# BcDNA:RE41194 GEO07745p1, Drosophila melanogaster [Q9VWT7]

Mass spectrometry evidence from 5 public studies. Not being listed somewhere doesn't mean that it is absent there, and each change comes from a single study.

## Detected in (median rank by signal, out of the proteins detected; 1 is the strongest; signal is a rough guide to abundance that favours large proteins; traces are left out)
- midgut [rank 1100 of 1900 (2 studies, 910 to 1300)]
- prepupa [rank 4400 of 6900 (1 study)]

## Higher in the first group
- whole third instar Drosophila melanogaster larvae | POLγ exonuclease-deficient mtDNA mutator vs tamas wild-type control | 3.9× (n=4)

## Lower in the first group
- dissected guts of adult male Drosophila melanogaster | P. entomophila infection (6 h) vs uninfected | 1.6× (n=5)
- midguts of w1118 Drosophila melanogaster animals | 0 h RPF vs -4 h RPF | 1.7× (n=4)